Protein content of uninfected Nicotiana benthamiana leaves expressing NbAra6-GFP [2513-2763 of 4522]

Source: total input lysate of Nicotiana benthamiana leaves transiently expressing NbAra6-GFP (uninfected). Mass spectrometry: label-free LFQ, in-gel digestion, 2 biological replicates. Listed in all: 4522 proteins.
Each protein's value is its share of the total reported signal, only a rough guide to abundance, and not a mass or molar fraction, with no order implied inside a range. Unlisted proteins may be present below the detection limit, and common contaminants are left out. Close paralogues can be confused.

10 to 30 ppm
gene or accession	name
NbD000520.1	imidazole glycerol phosphate synthase hisHF, chloroplastic (XP_019260842.1)
NbD001088.1	protein DCL, chloroplastic (XP_019245119.1)
NbD001586.1	protein SCO1 homolog 1, mitochondrial-like isoform X1 (XP_016467062.1)
NbD002009.1	violaxanthin de-epoxidase, chloroplastic-like (XP_016456554.1)
NbD002442.1	UPF0587 protein C1orf123 homolog (XP_016475961.1)
NbD002840.1	uncharacterized protein LOC107770827 (XP_016445644.1)
NbD003307.1	trafficking protein particle complex subunit 4-like isoform X1 (XP_016445914.1)
NbD003620.1	malignant T-cell-amplified sequence 1 homolog (XP_016512094.1)
NbD003710.1	nicotinate phosphoribosyltransferase 2-like (XP_019243834.1)
NbD003736.1	54S ribosomal protein L19, mitochondrial-like (XP_016478617.1)
NbD004087.1	FAD-dependent urate hydroxylase-like (XP_016505392.1)
NbD004263.1	histidine biosynthesis bifunctional protein hisIE, chloroplastic-like (XP_016434031.1)
NbD004585.1	uncharacterized protein LOC104235294 (XP_009787323.1)
NbD004630.1	ATP-dependent Clp protease adapter protein CLPS1, chloroplastic-like (XP_016512634.1)
NbD004928.1	N-carbamoylputrescine amidase (XP_009763640.1)
NbD005046.1	probable aspartyl aminopeptidase (XP_016482321.1)
NbD005408.1	putative G3BP-like protein (XP_019248247.1)
NbD005585.1	membrane steroid-binding protein 2-like (XP_016494909.1)
NbD005833.1	uncharacterized protein LOC109212549 isoform X1 (XP_019231746.1)
NbD005834.1	UMP-CMP kinase 3 (XP_016515139.1)
NbD006066.1	methionine S-methyltransferase-like (XP_016448304.1)
NbD006608.1	phosphoglucan phosphatase LSF2, chloroplastic (XP_019260280.1)
NbD007140.1	probable membrane metalloprotease ARASP2, chloroplastic (XP_019239332.1)
NbD007260.1	threonine synthase, chloroplastic-like (XP_016499965.1)
NbD007595.1	uncharacterized protein LOC104090005 (XP_009593329.1)
NbD007757.1	glutamine synthetase, chloroplastic (XP_019243456.1)
NbD007770.1	aspartate--tRNA ligase, chloroplastic/mitochondrial isoform X1 (XP_009627454.2)
NbD008323.1	Partial, mitochondrial import receptor subunit TOM9-2-like (XP_019261396.1)
NbD008339.1	cell wall / vacuolar inhibitor of fructosidase 1-like (XP_016488319.1)
NbD008718.1	protein EXPORTIN 1A isoform X1 (XP_019233552.1)
NbD009014.1	histidinol-phosphate aminotransferase, chloroplastic (XP_019265817.1)
NbD009081.1	reticulon-4-interacting protein 1, mitochondrial (XP_019247019.1)
NbD009378.1	uncharacterized protein LOC107797441 (XP_016475823.1)
NbD009698.1	acetylajmalan esterase-like (XP_016438333.1)
NbD010029.1	ADP-ribosylation factor 1-like (XP_019257473.1)
NbD010269.1	calcium-dependent protein kinase 2-like (XP_009798561.1)
NbD011462.1	long chain acyl-CoA synthetase 6, peroxisomal (XP_016478534.1)
NbD011546.1	diaminopimelate epimerase, chloroplastic-like (XP_009774540.1)
NbD011676.1	uncharacterized protein At5g50100, mitochondrial-like isoform X1 (XP_016479708.1)
NbD011684.1	uncharacterized protein LOC107805003 isoform X1 (XP_016484461.1)
NbD012186.1	probable 3-hydroxyisobutyrate dehydrogenase-like 2, mitochondrial (XP_016501069.1)
NbD012210.1	hexokinase-2-like (XP_016440775.1)
NbD012465.1	eukaryotic initiation factor 4A-3-like (XP_016455068.1)
NbD012914.1	serine protease SPPA, chloroplastic-like isoform X1 (XP_016500580.1)
NbD013013.1	probable ubiquitin-conjugating enzyme E2 18 (XP_016507173.1)
NbD013966.1	ER membrane protein complex subunit 10 (XP_009784088.1)
NbD014013.1	villin-4-like (XP_019224211.1)
NbD014130.1	uncharacterized protein LOC109205588 (XP_019223847.1)
NbD014477.1	ubiquinone biosynthesis protein COQ9-B, mitochondrial (XP_019249194.1)
NbD014661.1	probable prefoldin subunit 5 (XP_019239670.1)
NbD014910.1	protein-L-isoaspartate O-methyltransferase 1-like (XP_016467881.1)
NbD015429.1	quinone oxidoreductase PIG3 (XP_019259142.1)
NbD015548.1	luminal-binding protein 4-like (XP_019261443.1)
NbD016376.1	CBS domain-containing protein CBSCBSPB5-like (XP_019243516.1)
NbD016553.1	Partial, bifunctional aspartokinase/homoserine dehydrogenase, chloroplastic-like (XP_019266143.1)
NbD016800.1	40S ribosomal protein S11-like (XP_016478446.1)
NbD017055.1	hypersensitive-induced response protein 2 (XP_019240502.1)
NbD017595.1	GDP-mannose 3,5-epimerase 1 isoform X1 (XP_018623873.1)
NbD017602.1	stem-specific protein TSJT1-like (XP_009597194.1)
NbD017755.1	serine carboxypeptidase-like 27 (XP_016504102.1)
NbD018033.1	DEAD-box ATP-dependent RNA helicase 8-like (XP_019252209.1)
NbD018125.1	probable carboxylesterase 12 (XP_016473518.1)
NbD018261.1	uncharacterized protein LOC109237084 (XP_019258887.1)
NbD018331.1	serine/threonine-protein kinase HT1-like (XP_016507413.1)
NbD018614.1	extensin-like isoform X1 (XP_016432859.1)
NbD019192.1	uncharacterized protein LOC109239937 (XP_019262089.1)
NbD019203.1	UPF0664 stress-induced protein C29B12.11c (XP_019231459.1)
NbD019292.1	3-hydroxyisobutyryl-CoA hydrolase-like protein 5 (XP_009773948.1)
NbD019371.1	short-chain dehydrogenase TIC 32, chloroplastic-like (XP_019241102.1)
NbD019570.1	probable N-acetyltransferase san (XP_016503542.1)
NbD019820.1	uncharacterized protein At2g39795, mitochondrial-like (XP_016465554.1)
NbD019927.1	uncharacterized protein LOC107770066 (XP_016444821.1)
NbD019980.1	villin-3-like (XP_016494156.1)
NbD020428.1	heat shock factor-binding protein 1-like (XP_019257533.1)
NbD020509.1	mitogen-activated protein kinase kinase 2-like (XP_016500383.1)
NbD020769.1	stearoyl-[acyl-carrier-protein] 9-desaturase, chloroplastic (XP_019265971.1)
NbD020795.1	uncharacterized protein LOC107790399 (XP_016467809.1)
NbD021441.1	phosphoethanolamine N-methyltransferase 1-like (XP_009782224.1)
NbD021628.1	light-induced protein, chloroplastic (XP_016504394.1)
NbD021661.1	uncharacterized protein LOC107768507 (XP_016443122.1)
NbD021815.1	uncharacterized protein LOC109244473 (XP_019267113.1)
NbD021912.1	cinnamoyl-CoA reductase 1 (XP_019238546.1)
NbD021996.1	probable protein phosphatase 2C 58 isoform X1 (XP_019265870.1)
NbD022838.1	basic 7S globulin-like (XP_019253658.1)
NbD023125.1	reticulon-like protein B5 (XP_009766982.1)
NbD023135.1	uncharacterized protein LOC104249995 (XP_009804835.1)
NbD024074.1	peptide-N4-(N-acetyl-beta-glucosaminyl)asparagine amidase A-like (XP_016463897.1)
NbD024281.1	glutaredoxin-like (XP_016495096.1)
NbD024995.1	inosine-5-monophosphate dehydrogenase 2-like (XP_019255855.1)
NbD025043.1	vesicle-associated protein 1-2-like (XP_009770191.1)
NbD026077.1	uncharacterized protein LOC104237822 isoform X1 (XP_009790349.1)
NbD026159.1	uncharacterized protein LOC109205410 (XP_019223661.1)
NbD026321.1	soluble inorganic pyrophosphatase PPA1-like (XP_019237699.1)
NbD026439.1	selenium-binding protein 1-like (XP_009758993.1)
NbD026718.1	probable plastid-lipid-associated protein 4, chloroplastic isoform X1 (XP_019243547.1)
NbD027079.1	subtilisin-like protease SBT1.4 (XP_019241011.1)
NbD027740.1	proteasome subunit alpha type-1-B-like (XP_009771200.1)
NbD027751.1	maf-like protein DDB_G0281937 isoform X3 (XP_009760257.1)
NbD027841.1	sugar carrier protein C-like (XP_016494599.1)
NbD028319.1	uncharacterized protein LOC107800468 isoform X1 (XP_016479123.1)
NbD028497.1	ATP-citrate synthase alpha chain protein 2 (XP_016478048.1)
NbD028935.1	uncharacterized protein LOC109217184 (XP_019236954.1)
NbD028969.1	optic atrophy 3 protein homolog (XP_016444276.1)
NbD029639.1	40S ribosomal protein S8-like (XP_016452340.1)
NbD029697.1	4-diphosphocytidyl-2-C-methyl-D-erythritol kinase, chloroplastic/chromoplastic (XP_019223998.1)
NbD030131.1	30S ribosomal protein S31, mitochondrial (XP_009757471.1)
NbD030323.1	L-ascorbate oxidase homolog (XP_016481301.1)
NbD030342.1	putative lipid-binding protein At4g00165 (XP_009804889.1)
NbD030899.1	DNA damage-inducible protein 1 (XP_019251834.1)
NbD031300.1	54S ribosomal protein L51, mitochondrial-like (XP_019262556.1)
NbD031738.1	tubulin beta-2 chain-like (XP_016499740.1)
NbD031771.1	probable ATP synthase 24 kDa subunit, mitochondrial (XP_016487066.1)
NbD031859.1	uncharacterized protein LOC104239697 (XP_009792708.1)
NbD032022.1	( )-neomenthol dehydrogenase-like isoform X1 (XP_019252210.1)
NbD032099.1	CBS domain-containing protein CBSX1, chloroplastic-like isoform X3 (XP_019232861.1)
NbD032123.1	sphingosine kinase 1-like isoform X1 (XP_016482935.1)
NbD032170.1	soluble starch synthase 1, chloroplastic/amyloplastic (XP_009782631.1)
NbD033254.1	glutamate--cysteine ligase, chloroplastic (XP_016478566.1)
NbD033417.1	serine/threonine-protein phosphatase 5 isoform X1 (XP_009766210.1)
NbD033492.1	valine--tRNA ligase, mitochondrial 1-like isoform X1 (XP_019260415.1)
NbD033689.1	ABC transporter B family member 28-like isoform X1 (XP_016445642.1)
NbD033820.1	uncharacterized protein LOC104217586 (XP_009766175.1)
NbD034166.1	chaperone protein dnaJ 10-like (XP_009802822.1)
NbD034320.1	transmembrane emp24 domain-containing protein p24delta3-like (XP_016504094.1)
NbD034834.1	Ran binding protein (ABS50234.1)
NbD034848.1	dolichyl-diphosphooligosaccharide--protein glycosyltransferase 48 kDa subunit-like (XP_019250183.1)
NbD035278.1	Partial, psbQ-like protein 3, chloroplastic (XP_009797999.1)
NbD035334.1	lamin-like protein (XP_016436717.1)
NbD035502.1	ras-related protein RABA5a-like (XP_019262641.1)
NbD035929.1	uncharacterized protein At4g28440-like (XP_016489442.1)
NbD036219.1	GDSL esterase/lipase At5g45920 (XP_019233918.1)
NbD036435.1	uncharacterized protein LOC107778985 (XP_016454800.1)
NbD036968.1	ABC transporter C family member 2-like (XP_009629581.1)
NbD037053.1	uncharacterized protein LOC104102573 isoform X1 (XP_018628473.1)
NbD037613.1	nascent polypeptide-associated complex subunit alpha-like protein 1 isoform X1 (XP_019251510.1)
NbD037796.1	syntaxin-22-like (XP_019227544.1)
NbD038064.1	preprotein translocase subunit SECE1 (XP_019267380.1)
NbD038191.1	pyruvate dehydrogenase E1 component subunit alpha-3, chloroplastic-like (XP_016476335.1)
NbD038713.1	probable proteasome inhibitor (XP_019260500.1)
NbD038994.1	uncharacterized protein LOC107832199 (XP_016515498.1)
NbD039123.1	peroxisomal and mitochondrial division factor 2-like (XP_009597027.1)
NbD039153.1	3-dehydroquinate synthase, chloroplastic (XP_009789141.1)
NbD039292.1	universal stress protein MT2085-like (XP_016476746.1)
NbD039294.1	pectinesterase/pectinesterase inhibitor PPE8B-like (XP_009621382.1)
NbD039434.1	peptide methionine sulfoxide reductase B5-like isoform X2 (XP_016454890.1)
NbD039467.1	biotin carboxyl carrier protein of acetyl-CoA carboxylase 1, chloroplastic-like (XP_016504152.1)
NbD039596.1	3-ketoacyl-CoA thiolase 2, peroxisomal (XP_019240792.1)
NbD039647.1	protein COFACTOR ASSEMBLY OF COMPLEX C SUBUNIT B CCB4, chloroplastic (XP_019227321.1)
NbD039838.1	prolycopene isomerase 1, chloroplastic-like (XP_016464347.1)
NbD040076.1	uncharacterized protein LOC107774955 (XP_016450109.1)
NbD040141.1	SKP1-like protein 1A (XP_019239578.1)
NbD040300.1	isoleucine--tRNA ligase, chloroplastic/mitochondrial (XP_019265850.1)
NbD040346.1	DNA-directed RNA polymerases II, IV and V subunit 9A (XP_019245277.1)
NbD040415.1	putative G3BP-like protein isoform X1 (XP_016512482.1)
NbD040453.1	AP-2 complex subunit alpha-1-like (XP_009593880.1)
NbD041230.1	uncharacterized protein LOC107778181 (XP_016453872.1)
NbD041348.1	protein PLANT CADMIUM RESISTANCE 2-like (XP_016485840.1)
NbD041561.1	ras-related protein RABD2a (XP_019251679.1)
NbD041916.1	60S ribosomal protein L19-3 (XP_016438283.1)
NbD042454.1	protein Iojap, chloroplastic-like isoform X1 (XP_016481620.1)
NbD042643.1	mitochondrial import inner membrane translocase subunit PAM16 like 2-like (XP_019248155.1)
NbD042895.1	bet1-like SNARE 1-1 isoform X1 (XP_019248146.1)
NbD042949.1	probable serine/threonine-protein kinase At5g41260 (XP_019232091.1)
NbD042984.1	6-phosphofructo-2-kinase/fructose-2,6-bisphosphatase-like (XP_016463321.1)
NbD043066.1	2-alkenal reductase (NADP( )-dependent)-like (XP_019236542.1)
NbD043418.1	cytochrome c1-2, heme protein, mitochondrial (XP_016444912.1)
NbD043914.1	histidine--tRNA ligase, cytoplasmic (XP_019230555.1)
NbD044558.1	peroxidase 63-like (XP_016440067.1)
NbD045069.1	temperature-induced lipocalin-1-like (XP_016490878.1)
NbD045121.1	uncharacterized protein At2g17340-like (XP_016458374.1)
NbD045293.1	aspartate aminotransferase, cytoplasmic isoform X1 (XP_016479747.1)
NbD045406.1	peroxisomal adenine nucleotide carrier 1-like (XP_019245450.1)
NbD045529.1	sirohydrochlorin ferrochelatase, chloroplastic-like (XP_016466672.1)
NbD045638.1	sm-like protein LSM5 (XP_019240796.1)
NbD045693.1	probable aquaporin PIP-type pTOM75 (XP_019258928.1)
NbD045900.1	matrix metalloprotease 1 (ADD21635.1)
NbD046385.1	flavonol synthase/flavanone 3-hydroxylase-like (XP_019223501.1)
NbD046536.1	calcineurin B-like protein 3 isoform X1 (XP_019251822.1)
NbD046693.1	peptidyl-prolyl cis-trans isomerase Pin1 (XP_019232608.1)
NbD046804.1	universal stress protein A-like protein (XP_009799461.1)
NbD048052.1	alpha-galactosidase 1-like (XP_019265981.1)
NbD048129.1	V-type proton ATPase subunit F-like (XP_019267125.1)
NbD048429.1	non-specific lipid-transfer protein 2-like (XP_016487161.1)
NbD048731.1	ER membrane protein complex subunit 2-like (XP_016465383.1)
NbD048751.1	low-temperature-induced cysteine proteinase-like (XP_009775102.1)
NbD048991.1	UPF0160 protein (XP_019242941.1)
NbD048995.1	UDP-glucuronic acid decarboxylase 2-like (XP_016440660.1)
NbD049160.1	Partial, guanine nucleotide-binding protein subunit beta-like protein (XP_016447181.1)
NbD049499.1	probable inactive purple acid phosphatase 29 (XP_019258762.1)
NbD049964.1	60S ribosomal protein L3-like (XP_019250227.1)
NbD050115.1	sulfite oxidase (XP_019225942.1)
NbD050148.1	anthocyanin 5-aromatic acyltransferase-like (XP_016478476.1)
NbD050554.1	isovaleryl-CoA dehydrogenase, mitochondrial (XP_019229598.1)
NbD050787.1	uncharacterized protein At5g64816 (XP_019249560.1)
NbD050892.1	calcium-binding allergen Ole e 8-like (XP_009595960.1)
NbD051124.1	eukaryotic translation initiation factor 3 subunit F-like (XP_019257033.1)
NbD051312.1	protein TIC 56, chloroplastic (XP_019227467.1)
NbD051853.1	multiple organellar RNA editing factor 8, chloroplastic/mitochondrial isoform X1 (XP_009620762.1)
NbD051919.1	expansin-A4-like (XP_016454948.1)
NbD051958.1	myosin heavy chain, cardiac muscle isoform-like (XP_016481995.1)
NbD052309.1	40S ribosomal protein S26-3-like (XP_019250064.1)
NbD052610.1	pre-mRNA-processing factor 19 homolog 1-like (XP_019260799.1)
NbD052626.1	proteasome subunit beta type-7-A (XP_009595224.1)
NbD052632.1	proteasome subunit alpha type-5 (XP_009760493.1)
NbD052671.1	endoplasmin homolog (XP_016497895.1)
NbD052725.1	ribulose bisphosphate carboxylase/oxygenase activase 1, chloroplastic-like (XP_016471272.1)
NbD052971.1	proline synthase co-transcribed bacterial homolog protein (XP_019251662.1)
NbD053134.1	UPF0548 protein At2g17695 (XP_009757786.1)
NbD053251.1	amidophosphoribosyltransferase, chloroplastic (XP_019232607.1)
NbD053289.1	GDSL esterase/lipase At2g38180-like (XP_016505556.1)
NbE03053482.1	haloacid dehalogenase-like hydrolase domain-containing protein Sgpp (XP_019252535.1)
NbE03055246.1	neutral ceramidase-like (XP_019245775.1)
NbE03055351.1	protein RER1A-like (XP_019247344.1)
NbE03055441.1	serine/threonine-protein kinase HT1-like (XP_016449660.1)
NbE03055605.1	uncharacterized protein LOC109228964 (XP_019249786.1)
NbE03055675.1	phosphoglucan, water dikinase, chloroplastic (XP_009777858.1)
NbE03055684.1	Partial, uncharacterized protein LOC109221263 isoform X2 (XP_019241269.1)
NbE03055872.1	pentatricopeptide repeat-containing protein At1g02150-like (XP_016481752.1)
NbE03055886.1	cytochrome c oxidase subunit 6b-1-like (XP_016473903.1)
NbE03056413.1	serine/threonine-protein phosphatase PP1 isozyme 3 (XP_019224531.1)
NbE03056474.1	
NbE03057102.1	probable 3-beta-hydroxysteroid-Delta(8),Delta(7)-isomerase (XP_019237955.1)
NbE03057370.1	beta-carotene isomerase D27, chloroplastic isoform X2 (XP_018633272.1)
NbE03057618.1	ubiquitin-related modifier 1 homolog 1-like (XP_019260056.1)
NbE03057843.1	Partial, ribulose-1,5-bisphosphate carboxylase/oxygenase large subunit (chloroplast) (YP_398871.1)
NbE03058593.1	mitochondrial amidoxime reducing component 2-like isoform X1 (XP_009761654.1)
NbE03058840.1	putative lysine-specific demethylase JMJ16 (XP_009803914.1)
NbE03059019.1	pyruvate kinase, cytosolic isozyme (XP_009757909.1)
NbE03059799.1	uncharacterized protein LOC109209938 (XP_019228849.1)
NbE03059990.1	riboflavin biosynthesis protein PYRD, chloroplastic (XP_019260669.1)
NbE03060397.1	peptidyl-prolyl cis-trans isomerase CYP18-2 (XP_019263842.1)
NbE03060707.1	uncharacterized protein LOC109209202 (XP_019227965.1)
NbE03060827.1	sufE-like protein 1, chloroplastic/mitochondrial (XP_016446690.1)
NbE03061687.1	monoacylglycerol lipase ABHD6 (XP_009793916.1)
NbE03061818.1	light-harvesting complex-like protein 3 isotype 1, chloroplastic (XP_019252478.1)
NbE05063086.1	4-alpha-glucanotransferase DPE2 isoform X1 (XP_018632956.1)
NbE05063780.1	sucrose transport protein-like (XP_016515070.1)
NbE05064444.1	clustered mitochondria protein isoform X1 (XP_009791408.1)
NbE05064822.1	far upstream element-binding protein 2 isoform X1 (XP_009773851.1)
NbE05066023.1	DEAD-box ATP-dependent RNA helicase 3, chloroplastic-like (XP_016503263.1)
NbE05066848.1	cucumber peeling cupredoxin-like (XP_016492823.1)
NbE05067407.1	petal death protein isoform X1 (XP_009785439.1)
NbE05068292.1	pyridoxal biosynthesis protein PDX2 (XP_009765081.1)
NbE05068858.1	8-hydroxygeraniol dehydrogenase-like (XP_009759254.1)
NbE44069709.1	phosphoglycerate mutase-like protein 1 isoform X2 (XP_019238652.1)
NbE44071582.1	RPM1-interacting protein 4-like isoform X2 (XP_019228236.1)
NbE44071722.1	neurofilament heavy polypeptide isoform X1 (XP_009798937.1)
NbE44072696.1	cell division cycle protein 48 homolog (XP_019243638.1)
NbE44072785.1	Partial, adrenodoxin-like protein 2, mitochondrial isoform X2 (XP_016475764.1)
NbE44073008.1	zingipain-2-like (XP_016497810.1)
NbE44074242.1	UDP-glucuronic acid decarboxylase 6-like (XP_019245825.1)